Gallus gallus CFD, Peptidase S1 domain-containing protein

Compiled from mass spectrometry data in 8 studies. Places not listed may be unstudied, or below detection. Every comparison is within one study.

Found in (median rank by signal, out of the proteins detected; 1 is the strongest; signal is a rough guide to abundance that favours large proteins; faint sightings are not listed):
* blood plasma [rank 72 of 410 (2 studies, 67 to 78)]
* breast muscle [rank 430 of 840 (2 studies, 230 to 630)]
* liver [rank 1800 of 5300 (1 study)]
* bursa of Fabricius (Gallus gallus with Reticuloendotheliosis virus) [rank 2500 of 5600 (1 study)]

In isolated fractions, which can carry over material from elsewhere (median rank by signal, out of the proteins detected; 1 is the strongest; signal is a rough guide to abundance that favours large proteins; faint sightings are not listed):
* egg yolk, extracellular vesicles [rank 78 of 490 (1 study)]

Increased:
* blood plasma of broiler chickens | severe necrotic enteritis vs control | 3.4x (n=9)

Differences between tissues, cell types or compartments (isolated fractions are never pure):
* Gallus gallus embryo cells | migrasomes (collagen) vs cell body | 3.3x higher (n=3)